## Ugcg (Ceramide glucosyltransferase) in Mus musculus

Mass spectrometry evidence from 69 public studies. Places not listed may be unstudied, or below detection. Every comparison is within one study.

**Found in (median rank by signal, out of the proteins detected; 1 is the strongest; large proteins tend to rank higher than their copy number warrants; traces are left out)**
- pulmonary artery smooth muscle cells: rank 1300 of 2200 (1 study)
- natural killer cells: rank 1800 of 4600 (2 studies, 990 to 2700)
- C2C12 cells: rank 2500 of 6100 (2 studies, 2200 to 2700)
- forebrain excitatory neurons: rank 2200 of 4700 (1 study)
- cytotoxic T cells: rank 2700 of 6600 (3 studies, 2000 to 4500)
- Hepa 1-6 cells: rank 2700 of 6100 (2 studies, 2200 to 3200)
- primary myoblasts: rank 2600 of 5000 (2 studies, 2000 to 3100)
- mini-oocytes: rank 2800 of 6000 (1 study)
- leukemia stem cells: rank 3000 of 6100 (2 studies, 740 to 5300)
- brain: rank 3400 of 7400 (3 studies, 1400 to 5400)
- tenocytes: rank 3300 of 6200 (1 study)
- ML-1 cells: rank 3500 of 7000 (1 study)
- embryonic fibroblasts: rank 3400 of 6400 (6 studies, 2600 to 5000)
- cortical neurons: rank 3800 of 7700 (2 studies, 3500 to 4100)
- cerebellum: rank 3500 of 6000 (1 study)
- hepatoma cells: rank 4200 of 8600 (1 study)
- MIN6 cells: rank 4400 of 8300 (1 study)
- CD8+ T cells: rank 4100 of 6900 (8 studies, middle half 3000 to 4500)
- cortex: rank 4100 of 6700 (1 study)
- primary neurons: rank 4800 of 9200 (1 study)
- dorsal root ganglion: rank 4900 of 8800 (2 studies, 4500 to 5400)
- muscle stem cells: rank 4400 of 6900 (1 study)
- hippocampal neurons: rank 4800 of 8000 (1 study)
- hippocampus: rank 4900 of 7600 (2 studies, 4100 to 5700)
- fibroblasts: rank 5000 of 7900 (1 study)
- intestinal epithelial cells: rank 4800 of 7300 (1 study)
- retina: rank 4900 of 7300 (1 study)

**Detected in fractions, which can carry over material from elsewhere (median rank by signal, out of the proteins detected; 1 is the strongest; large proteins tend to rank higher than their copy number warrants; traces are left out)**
- B16-F1R2 cells, extracellular vesicles: rank 140 of 1500 (1 study)
- B16-F1 cells, extracellular vesicles: rank 290 of 1500 (1 study)
- B16-F10 cells, extracellular vesicles: rank 310 of 1400 (2 studies, 290 to 330)

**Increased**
- LPS and IL-4 (24 h) vs naive — CD19+ B cells sorted from lymph nodes of adult C57BL/6 mice — 1.9× (n=3)
- Compound 27 Elovl1 inhibitor (7 days) vs vehicle — membrane fraction of bone marrow cells from INR leukemic mice co-cultured with bone marrow endothelial cells — 1.8× (n=3)
- CD3/CD28 activation for 24 h vs non-stimulated, empty vector — primary CD4+ T cells from mice transduced with an empty vector — 1.6× (n=4)
- CD3/CD28 activation for 48 h vs non-stimulated, empty vector — primary CD4+ T cells from mice transduced with an empty vector — 2.1× (n=4)
- CRM12 C. rodentium-attached cells (6 dpi) vs uninfected — EpCAM+ colonic epithelial cells sorted from distal colon of C57BL/6 mice — 1.4× (n=3)
- C. rodentium-attached vs non-attached cells, CRM12 infection at 6 dpi — EpCAM+ colonic epithelial cells sorted from distal colon of C57BL/6 mice — 1.4× (n=3)
- LPS (24 h) vs untreated, in wild type cells — immortalized adult-derived mouse microglial (IMG) cells — 1.6× (n=3)
- IL-4 vs untreated — cultured primary mouse mast cells — 2× (n=4)
- IgE and IL-4 vs untreated — cultured primary mouse mast cells — 2.1× (n=4)
- IL-4 and IL-33 vs untreated — cultured primary mouse mast cells — 2.6× (n=4)
- IgE, IL-4 and IL-33 vs untreated — cultured primary mouse mast cells — 2.5× (n=4)
- osmotic stress (sucrose 450 mosm/L, 24 h) vs control medium, both Bpgm knockdown — mouse embryonic fibroblast (MEF) cells — quantified only in siBPGM osmotic (n=5)
- 4F mini-oocytes (day 21) vs in vivo fully grown oocytes — oocyte-like cells (mini-oocytes) induced in culture from mouse embryonic stem cells vs fully grown oocytes collected from ovaries of mice — 3.7× (n=3)
- 8F mini-oocytes (day 21) vs in vivo fully grown oocytes — oocyte-like cells (mini-oocytes) induced in culture from mouse embryonic stem cells vs fully grown oocytes collected from ovaries of mice — 2.1× (n=3)
- imiquimod with vehicle gel vs vehicle gel only — back skin of adult mice — 2.1× (n=6)
- fluvastatin pre-treatment vs none, both LPS + IL-4 in cholesterol-free medium — splenic B cells from adult C57BL/6J mice — 1.6× (n=4)

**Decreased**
- Eif4a1 knockout vs wild type — splenic B cells from Cd23-cre mice activated for 24 h on CD40L-expressing feeder cells with IL-4 — 2.1× (n=3)
- anti-IgM (40 h) vs naive — B cells purified from lymph nodes of adult C57BL/6 mice — 1.6× (n=3)
- anti-IgM + anti-CD40 (40 h) vs naive — B cells purified from lymph nodes of adult C57BL/6 mice — 1.9× (n=3)
- Igf2 GGCT motif deletion vs wild type — C2C12 mouse myoblast cell lysates — 2.6×
- FOXK1 overexpression vs empty vector, both activated with CD3/CD28 for 48 h — primary CD4+ T cells from mice transduced with a Foxk1 vector vs primary CD4+ T cells from mice transduced with an empty vector — 1.5× (n=4)
- Usp30 knockout vs wild type, IL-2 maintained — in vitro activated cytotoxic T lymphocytes from mouse, maintained in IL-2 — 1.5× (n=4)
- cycloheximide vs none, during 4.5 h anti-CD3 restimulation, wild type — in vitro activated cytotoxic T lymphocytes from mouse, maintained in IL-2 — 1.7× (n=4)
- postnatal day 15 vs day 10 — oocytes isolated from mouse ovaries — 1.7× (n=6)
- siRNA knockdown vs negative control siRNA — cultured NG2-positive pericytes from mouse skin — 1.9× (n=3)
- early diplotene vs late pachytene spermatocytes — sorted male germ cells from mouse testis — quantified only in Late pachytene (n=3)

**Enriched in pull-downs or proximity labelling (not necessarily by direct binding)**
- FZD4-BioID pull-down vs GFP-BioID pull-down — streptavidin pull-downs of V5-FZD4-BioID from mouse bEnd.3 brain endothelial cells vs streptavidin pull-downs of GFP-BioID from mouse bEnd.3 brain endothelial cells — quantified only in FZD4 bait (n=2)
- PSD95 intrabody-TurboID vs control TurboID — biotinylated proteins captured from hippocampal CA1 pyramidal neurons of mice — 2.4× (n=4)
- 3XFLAG-YAP pull-down vs 3XFLAG-Ruby pull-down — anti-FLAG pull-downs from conditionally immortalized mouse podocytes (hsMPs) expressing 3XFLAG-tagged protein — quantified only in YAP bait (n=5)

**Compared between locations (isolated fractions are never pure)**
- MoVes vs small EVs — extracellular vesicles from mouse 4T1 breast cancer cells — 2.2× higher (n=3)

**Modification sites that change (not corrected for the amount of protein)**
- T72 and/or Y78 phosphorylation (O88693): hepatocyte Lkb1 knockout vs wild type, fasted — liver of adult male fasted mice with inducible hepatocyte-specific Lkb1 deletion or Cre-negative Lkb1 flox littermate controls — quantified only in WT fasted (n=4)